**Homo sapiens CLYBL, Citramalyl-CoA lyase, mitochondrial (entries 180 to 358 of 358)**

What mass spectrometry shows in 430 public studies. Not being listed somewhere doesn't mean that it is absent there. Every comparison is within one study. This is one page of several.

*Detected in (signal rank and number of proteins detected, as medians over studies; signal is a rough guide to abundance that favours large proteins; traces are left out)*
monocyte-derived macrophages  rank 3600 of 5800 (3 studies, 3200 to 4000)
KM12SM cells  rank 3900 of 6700 (1 study)
dentate gyrus  rank 3400 of 4900 (1 study)
articular chondrocytes  rank 4100 of 7200 (1 study)
renal proximal tubular epithelial cells  rank 4200 of 7500 (1 study)
HEK293 cells  rank 4400 of 8200 (11 studies, middle half 2600 to 4800)
jejunal enteroids  rank 4000 of 6700 (1 study)
MIA PaCa-2 cells  rank 4300 of 7800 (2 studies, 3900 to 4700)
urothelial cells (Homo sapiens with BK polyomavirus)  rank 4200 of 7500 (1 study)
HEK293T cells  rank 4100 of 7200 (8 studies, middle half 3700 to 4800)
urothelial cells  rank 4200 of 7500 (1 study)
A549 cells (Homo sapiens with Influenza A virus)  rank 4600 of 8800 (2 studies, 3800 to 5300)
Jurkat cells  rank 4000 of 6700 (4 studies, 3500 to 4800)
HL-60 cells  rank 3700 of 5700 (1 study)
induced pluripotent stem cells  rank 4200 of 7300 (3 studies, 2100 to 4400)
renal proximal tubular epithelial cells (Homo sapiens with BK polyomavirus)  rank 4400 of 7500 (1 study)
breast  rank 4400 of 7300 (1 study)
lung  rank 4800 of 8800 (3 studies, 3900 to 4900)
medulloblastoma  rank 4300 of 7200 (1 study)
choroid plexus organoids  rank 4000 of 6300 (1 study)
MV4-11 cells  rank 4700 of 8400 (2 studies, 3500 to 5900)
MOLT-4 cells  rank 4000 of 6100 (1 study)
SH-SY5Y cells  rank 4900 of 9000 (6 studies, 3500 to 6700)
A549 cells  rank 4600 of 8000 (4 studies, 3800 to 5900)
differentiated neural progenitor cells  rank 4000 of 5900 (1 study)
LS174T cells  rank 4000 of 6000 (1 study)
D283 Med cells  rank 5100 of 9600 (1 study)
SKM-1 cells  rank 4100 of 6000 (1 study)
SW480 cells  rank 4500 of 7400 (4 studies, 2100 to 5300)
A549-ACE2 cells  rank 4200 of 6300 (1 study)
A549 cells (Homo sapiens with Simian adenovirus Y25 with Severe acute respiratory syndrome coronavirus 2)  rank 4200 of 6400 (1 study)
embryonic stem cells  rank 5000 of 9000 (3 studies, 4200 to 6300)
DLD-1 cells  rank 4400 of 6800 (2 studies, 2800 to 5900)
A549-ACE2 cells (Homo sapiens with Severe acute respiratory syndrome coronavirus 2)  rank 4200 of 6300 (1 study)
ovarian tumor  rank 4600 of 7300 (3 studies, 3900 to 4700)
kidney tubular epithelial cells  rank 5200 of 9200 (1 study)
CD8+ CAR-T cells  rank 4400 of 6400 (1 study)
Huh7 cells  rank 4800 of 7800 (4 studies, 4700 to 6300)
mesenchymal stem cells  rank 4700 of 7500 (1 study)
MCF-7 cells  rank 4600 of 7000 (2 studies, 4500 to 4700)
KBM-7 cells  rank 4800 of 7500 (1 study)
U2OS cells  rank 5200 of 8700 (1 study)
cerebral organoids  rank 4800 of 7700 (2 studies, 4600 to 5100)
white matter  rank 4600 of 6900 (1 study)
iPSC-derived neural cells  rank 5100 of 8300 (1 study)
1321N1 cells  rank 6000 of 11000 (1 study)
glioblastoma cells  rank 5400 of 8700 (2 studies, 3700 to 7100)
SUM159PT cells  rank 4900 of 7200 (1 study)
induced neurons  rank 5400 of 8700 (2 studies, 4700 to 6100)
T-ALL cells  rank 5000 of 7500 (1 study)
lymphoma cell lines  rank 5600 of 9100 (1 study)
LS180 cells  rank 6200 of 11000 (1 study)
cancer cell lines  rank 5100 of 7300 (1 study)
LP-1 cells  rank 5400 of 8100 (1 study)
Merkel cell carcinoma xenograft tumor (Homo sapiens with Mus musculus)  rank 6200 of 11000 (1 study)
iPSC-derived neurons  rank 5500 of 8100 (3 studies, 3800 to 5500)
SNU-C5 cells  rank 5400 of 8000 (1 study)
SNU-C5 cells (Homo sapiens with Escherichia coli)  rank 5900 of 9100 (1 study)
ARPE-19 cells  rank 5600 of 8300 (1 study)
LS1034 cells  rank 5500 of 7900 (1 study)
cultured cancer cells  rank 5700 of 8300 (1 study)
T-REx-293 cells  rank 6000 of 8900 (1 study)
SK-MEL-28 cells  rank 6600 of 11000 (1 study)
foreskin fibroblasts  rank 6100 of 9000 (1 study)
A375 cells  rank 6200 of 9000 (1 study)
HT-29 cells  rank 6400 of 9400 (2 studies, 6300 to 6400)

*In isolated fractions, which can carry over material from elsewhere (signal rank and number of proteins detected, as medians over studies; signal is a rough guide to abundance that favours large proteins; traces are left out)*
liver, mitochondria  rank 130 of 520 (1 study)
liver, low-speed pellet  rank 490 of 3600 (1 study)
SH-SY5Y cells, mitochondria  rank 630 of 3000 (1 study)
HEK293T cells, mitochondria  rank 770 of 2800 (1 study)
HEK293 cells, mitochondria  rank 1000 of 4400 (2 studies, 420 to 1600)
AMO-1 cells, cell surface  rank 930 of 3400 (1 study)

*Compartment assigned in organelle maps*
mitochondrion  NCI-H1975 cells, NCI-H727 cells, Flp-In 293 cells, U2OS cells, liver, HEK293 cells, THP-1 cells, iNeurons, iPSC-CMs, A549 cells

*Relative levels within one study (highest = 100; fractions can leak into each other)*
prostate cancer cell lines 100, large intestine cancer cell lines 87, kidney cancer cell lines 60, bone cancer cell lines 51, down to thyroid cancer cells 14
SK-BR-3 cells 100, HCC1569 cells 83, HCC1187 cells 80, BT-549 cells 69, down to HCC70 cells 28
T47D cells 100, MDA-MB-157 cells 88, CAL-51 cells 57, HCC1143 cells 50, down to BT-20 cells 26
HCC1599 cells 100, MDA-MB-468 cells 68, SUM185PE cells 39, BT-549 cells 36, down to MDA-MB-231 cells 23
hepatocytes 100, Kupffer cells 22
embryoid bodies 100, embryonic stem cells 73, foreskin fibroblasts 45
LC4-1 cells 100, P30-OHKUBO cells 84, MN-60 cells 68, Kasumi-9 cells 66, down to PEER cells 21
skull 100, vertebra 92, pelvis 42
Hep3B cells 100, HepG2 cells 89, PLC/PRF/5 cells 66, Huh7 cells 33, down to PH5CH hepatocytes 12
LNCaP cells 100, HepG2 cells 81, Jurkat cells 50, A549 cells 13, down to U2OS cells 3
Hep3B cells 100, HepG2 cells 89, PLC/PRF/5 cells 66, Huh7 cells 34, down to PH5CH cells 12

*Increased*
22Rv1 prostate cancer cells vs benign RWPE-1 cells, both in MEM [human 22Rv1 prostate cancer cells vs human RWPE-1 benign prostate epithelial cells]: 3× (n=3)
influenza A virus infection (18 h) vs mock [human A549 cells]: 1.6× (n=3)
tazemetostat vs DMSO, wild-type HIV-1 infection [human CD4+ T cells infected in vitro with wild-type HIV-1]: 1.9× (n=6)
cortical organoids (BrainPhys medium) vs undifferentiated iPSCs [10-week cortical organoids differentiated from human induced pluripotent stem cells vs human induced pluripotent stem cells (UCLiOO017-A-1 line)]: 2.6× (n=3)
Torin vs DMSO [cultured human cells (FamC set)]: 1.4× (n=4)
Torin vs DMSO [cultured human cells (FamB set)]: 1.5× (n=4)
rosiglitazone vs solvent control [adipocytes differentiated in culture from stromal vascular fraction cells of human subcutaneous adipose tissue]: quantified only in rosiglitazone (n=7)
embryoid body differentiation vs undifferentiated stem cells [embryoid bodies differentiated from human H9 embryonic stem cells vs human H9 embryonic stem cells]: 1.3× (n=3)
STIL vs FOXJ1-negative epithelium [laser-microdissected epithelial cells from human fallopian tube lesions and high-grade serous carcinoma]: 1.6× (n=8)
5 µM FRB44 vs untreated [patient-derived GNS166 glioma stem cells cultured as adherent neural stem cell cultures]: 2× (n=4)
5 µM FRB56 vs untreated [patient-derived GNS166 glioma stem cells cultured as adherent neural stem cell cultures]: 2.2× (n=4)
ATP5F1B knockout vs wild type [human HEK293 cells]: 1.6× (n=3)
day 11 vs day 7 of culture [human hematopoietic stem cells cultured ex vivo]: 4.2× (n=4)
PHD2 and GSTP1 double knockout vs control [human HT29 colorectal cancer cells]: 1.7× (n=3)
day 7 vs day 0 of differentiation [human imBMEP-A immortalized bone marrow erythroid progenitor cells]: 2.8× (n=8)
induced hepatocytes vs iPSCs, both control [induced hepatocytes differentiated from human iPSCs in culture vs human induced pluripotent stem cells]: 5.5× (n=5)
day 4 vs day 0 of neuronal differentiation [H9 human embryonic stem cells differentiating into induced neurons by NGN2 induction]: 2.1× (n=2)
day 6 vs day 0 of neuronal differentiation [H9 human embryonic stem cells differentiating into induced neurons by NGN2 induction]: 2.4× (n=2)
day 8 vs day 0 of neuronal differentiation [H9 human embryonic stem cells differentiating into induced neurons by NGN2 induction]: 2.5× (n=2)
day 10 vs day 0 of neuronal differentiation [H9 human embryonic stem cells differentiating into induced neurons by NGN2 induction]: 2.6× (n=2)
day 12 vs day 0 of neuronal differentiation [H9 human embryonic stem cells differentiating into induced neurons by NGN2 induction]: 2.4× (n=2)
day 7 of neuronal induction vs undifferentiated iPSCs [human iPSC-derived cells carrying doxycycline-inducible NGN2, cultured feeder-free]: 5.7× (n=3)
day 14 of neuronal induction vs undifferentiated iPSCs [human iPSC-derived cells carrying doxycycline-inducible NGN2, cultured feeder-free]: 5.2× (n=3)
day 60 vs day 5 of maturation, wild type [human iPSC-derived cardiomyocytes]: 9.2× (n=3)
day 60 vs day 5 of maturation, cTnC D65A mutant [human iPSC-derived cardiomyocytes]: 3.2× (n=3)
day 5 vs day 3 of doxycycline-induced NGN3 differentiation [human NGN3-inducible iPSC-derived neurons (NGN3m line) differentiated in culture]: 1.7× (n=3)
day 13 of differentiation vs day 0 iPSCs [human Ff-I01 iPSCs differentiated into hepatocyte-like cells in 2D culture]: 2.2× (n=3)
day 17 of differentiation vs day 0 iPSCs [human Ff-I01 iPSCs differentiated into hepatocyte-like cells in 2D culture]: 2.8× (n=2)
day 21 of differentiation vs day 0 iPSCs [human Ff-I01 iPSCs differentiated into hepatocyte-like cells in 2D culture]: 1.8× (n=3)
apical-out suspension culture vs Matrigel culture, both in differentiation medium for 6 days [human jejunal enteroids derived from adult stem cells]: 2.6× (n=4)
pitavastatin (24 h) vs DMSO, in BRAF-inhibitor resistant cells [human K029A melanoma cells]: 1.4× (n=3)
hepatocellular carcinoma vs intrahepatic cholangiocarcinoma on normal liver [fresh-frozen tumour tissue from patients with liver or bile duct cancers]: 4.3× (n=6)
compound T (48 h) vs DMSO [human LNCaP cells]: 1.6× (n=3)
long-term estrogen deprivation vs parental regular medium [human MCF7 breast cancer cells]: 1.7× (n=3)
E14 (1 µM, 18 h) vs DMSO [human MM.1S multiple myeloma cells]: 2.1× (n=4)
EZH2 inhibitor vs DMSO [human OCI-Ly18 diffuse large B cell lymphoma cells]: 1.6× (n=4)
DOT1L inhibitor plus EZH2 inhibitor vs DMSO [human OCI-Ly18 diffuse large B cell lymphoma cells]: 2.5× (n=4)
doxycycline-induced CDS2 knockout vs DMSO vehicle [human OMM2.5 uveal melanoma cells expressing Cas9 with a doxycycline-inducible CDS2 sgRNA]: 1.7× (n=3)
RMC-7977 (168 h) vs DMSO [human PANC-1 pancreatic cancer cells]: 2.5× (n=3)
sotorasib (3 days) vs DMSO [human pancreatic ductal adenocarcinoma cells]: 1.5× (n=3)
day 59 duct-like organoids vs day 13 pancreatic progenitors [pancreatic cells differentiated in vitro from human embryonic stem cell line HUES8]: 1.8× (n=3)
day 3 vs day 0 of neuronal induction, 2D culture [human ReNcell neural stem cells differentiated into neurons]: 1.7× (n=2)
day 8 vs day 0 of neuronal induction, 2D culture [human ReNcell neural stem cells differentiated into neurons]: 2.3× (n=2)
day 18 vs day 0 of neuronal induction, 2D culture [human ReNcell neural stem cells differentiated into neurons]: 3.2× (n=2)
day 3 vs day 0 of neuronal induction, 3D culture [human ReNcell neural stem cells differentiated into neurons]: 1.4× (n=2); this study has 2 more such comparisons
retinoic acid in 10% FBS for 6 days vs undifferentiated [human SH-SY5Y neuroblastoma cells]: 2.2× (n=3)
retinoic acid then retinoic acid plus TPA in 10% FBS for 6 days vs undifferentiated [human SH-SY5Y neuroblastoma cells]: 2.6× (n=3)
retinoic acid then retinoic acid plus TPA in 3% FBS for 6 days vs undifferentiated [human SH-SY5Y neuroblastoma cells]: 2.3× (n=3)
differentiation for 10 days vs undifferentiated, wild type [human SH-SY5Y neuroblastoma cells]: 3.5× (n=3)
SW620 vs SW480 cells [human SW620 colorectal adenocarcinoma cells vs human SW480 colorectal adenocarcinoma cells]: 1.7× (n=3)
MVA infection (12 h) vs mock-infected (12 h) [PMA-differentiated human THP-1 macrophages]: 1.5× (n=2)
MVA infection with cytosine arabinoside (12 h) vs mock-infected (12 h) [PMA-differentiated human THP-1 macrophages]: 1.5× (n=2)
PMA-differentiated M0 macrophages vs undifferentiated THP-1 monocytes [PMA-differentiated human THP-1 macrophages vs human THP-1 cells]: 3.4× (n=3)
2% DMSO vs N2B27 medium without DMSO [human naive pluripotent stem cells differentiated in 2D culture toward trophectoderm]: 1.7×
DON plus prostratin vs untreated [human U937 promonocytic cells]: 1.3× (n=3)
reconditioning with whole blood vs decellularized [tissue-engineered human veins]: 1.3× (n=15)

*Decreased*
osteogenic induction for 14 days vs growth medium (day 0), mock control cells [human ASC/TERT1 adipose-derived mesenchymal stem cells carrying an empty vector]: 4.9× (n=3)
EBV infection (2 days) vs uninfected [primary B cells isolated from human peripheral blood and cultured]: 1.8× (n=3)
EBV infection (4 days) vs uninfected [primary B cells isolated from human peripheral blood and cultured]: 3× (n=3)
EBV infection (7 days) vs uninfected [primary B cells isolated from human peripheral blood and cultured]: 3.1× (n=3)
EBV infection (14 days) vs uninfected [primary B cells isolated from human peripheral blood and cultured]: 2.6× (n=3)
EBV infection (28 days) vs uninfected [primary B cells isolated from human peripheral blood and cultured]: 4× (n=3)
ancestral SARS-CoV-2 (7 days) vs not infected [human Calu-3 lung adenocarcinoma cells]: 1.3× (n=3)
alpha variant SARS-CoV-2 (7 days) vs not infected [human Calu-3 lung adenocarcinoma cells]: 1.6× (n=3)
colorectal cancer tumor vs adjacent normal tissue [colon tissue from colorectal cancer patients]: 1.5× (n=45)
colorectal cancer vs adenoma [colorectal carcinoma tissue vs colorectal adenoma tissue]: 1.8× (n=30)
Barrett's esophagus vs normal esophagus [esophageal biopsies from humans]: 2.3× (n=5)
BRG1 knockout after 8 months vs early time point [human HCT116 colorectal cancer cells]: 1.9× (n=2)
chronic heat stress 39 °C for 4 days vs 37 °C, wild type [human HEK293T cells]: 1.7× (n=3)
HNF4A DNA-binding domain deletion vs wild type, at day 9 [hepatic progenitor cells (day 9 of differentiation) derived from human embryonic stem cells]: 1.8× (n=4)
HNF4A DNA-binding domain deletion vs wild type, at day 16 [immature hepatocytes (day 16 of differentiation) derived from human embryonic stem cells]: 1.8× (n=4)
Crohn's disease vs healthy control [intestinal biopsies (ileum or colon) from newly diagnosed, treatment-naive patients and healthy controls]: 2.2× (n=67)
day 4 of differentiation vs day 0 iPSCs [human Ff-I01 iPSCs differentiated into hepatocyte-like cells in 2D culture]: 1.8× (n=2)
day 7 of differentiation vs day 0 iPSCs [human Ff-I01 iPSCs differentiated into hepatocyte-like cells in 2D culture]: 1.7× (n=3)
day 9 of differentiation vs day 0 iPSCs [human Ff-I01 iPSCs differentiated into hepatocyte-like cells in 2D culture]: 1.6× (n=3)
chronic BRAF-inhibitor resistant vs parental, both DMSO-treated [human K029A melanoma cells]: 7.7× (n=3)
pitavastatin plus GGPP vs pitavastatin alone, in BRAF-inhibitor resistant cells [human K029A melanoma cells]: 1.4× (n=3)
day 34 vs day 22 of differentiation [kidney organoids differentiated from human induced pluripotent stem cells]: 2.1× (n=3)
hepatocellular carcinoma tumor vs adjacent non-tumor tissue [liver tissue from patients with hepatocellular carcinoma]: 2.8× (n=124)
hepatocellular carcinoma tumor vs matched adjacent non-tumor tissue [liver tissue of hepatocellular carcinoma patients]: 3.6× (n=8)
lymphocyte-rich hepatocellular carcinoma vs adjacent normal tissue [formalin-fixed paraffin-embedded liver tissue from patients with hepatocellular carcinoma]: 2.7× (n=13)
severe alcohol-related hepatitis vs healthy liver [RIPA-soluble protein fraction of human liver tissue]: 1.7× (n=11)
acinar cell carcinoma vs normal [formalin-fixed paraffin-embedded pancreas tissue from people]: 1.7× (n=9)
PC3 prostate cancer cells vs benign RWPE-1 cells, both in MEM [human PC3 prostate cancer cells vs human RWPE-1 benign prostate epithelial cells]: quantified only in RWPE-1 MEM (n=3)
JNJ-64619178 plus indisulam (96 h) vs DMSO [human PSN1 pancreatic cancer cells]: 4.3× (n=8)
48 h after enzymatic dissociation vs undissociated monolayer [human induced pluripotent stem cell-derived retinal pigment epithelium monolayers]: 1.6× (n=3)
CTCF degradation by IAA (48 h) vs untreated [human SEM B-cell acute lymphoblastic leukemia cells carrying an auxin-inducible degron on CTCF]: 1.5× (n=3)

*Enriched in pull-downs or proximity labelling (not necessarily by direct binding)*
AFG3L2 E408Q-His pull-down vs cells without His-tagged bait [anti-His pull-downs from human HEK293T Flp-In T-REx cells after DSP cross-linking and digitonin lysis]: 2.4× (n=4)
StcE E447D pull-down vs unenriched lysate [StcE E447D mucin pull-downs from human K562 leukemia cell lysate vs human K562 leukemia cell lysate]: 7.2× (n=3)

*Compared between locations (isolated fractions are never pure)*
membrane/organelle fraction vs cytosol, resting cells [Homo sapiens CD4+ T cells]: 5.4× higher (n=3)
isolated cerebral vessels vs bulk cortical tissue [cortical brain tissue of healthy adult humans]: 2.2× higher (n=4)
hepatic stellate cells vs hepatocytes [Homo sapiens]: quantified only in Hepatocytes (n=3)
HepG2 cells vs PH5CH hepatocytes [Homo sapiens]: 7.3× higher (n=3)
skull vs pelvis [Homo sapiens]: 2.3× higher (n=15)
whole adipose tissue vs stromal vascular fraction [Homo sapiens]: 1.6× higher (n=7)